== Danio rerio ube2ka (Ubiquitin-conjugating enzyme E2 K) ==

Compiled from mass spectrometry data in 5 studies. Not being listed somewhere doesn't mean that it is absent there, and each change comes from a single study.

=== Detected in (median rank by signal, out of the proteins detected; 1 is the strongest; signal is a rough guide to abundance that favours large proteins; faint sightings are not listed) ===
  PAC2 cells | #1700 of 6400 (1 study)
  embryo | #960 of 1500 (1 study)
  eye | #1900 of 2700 (1 study)
  liver | #3300 of 5200 (1 study)
  larva | #4200 of 6000 (1 study)